## PF3D7_1033100 S-adenosylmethionine decarboxylase/ornithine decarboxylase, Plasmodium falciparum [Q8IJ77]

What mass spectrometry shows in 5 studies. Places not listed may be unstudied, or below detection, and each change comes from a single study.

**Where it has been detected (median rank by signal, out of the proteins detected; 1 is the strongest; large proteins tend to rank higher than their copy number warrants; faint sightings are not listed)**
- asexual blood stage (Plasmodium falciparum with Homo sapiens)  #1100 of 5900 (1 study)
- cultured cells  #1800 of 3800 (2 studies, 750 to 2800)
- gametocytes  #2700 of 4300 (1 study)

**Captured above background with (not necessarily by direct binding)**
- PhIL1-BirA-GFP with biotin vs wild-type 3D7 with biotin — streptavidin pull-downs from Plasmodium falciparum PfPhIL1-BirA-GFP blood-stage parasites vs streptavidin pull-downs from Plasmodium falciparum 3D7 blood-stage parasites — 2.1x (n=2)
- PfSAMS-GFP-BirA pull-down vs wild-type NF54 control pull-down — streptavidin pull-downs from schizont-stage Plasmodium falciparum NF54 parasites cultured in human erythrocytes — 2.5x (n=3)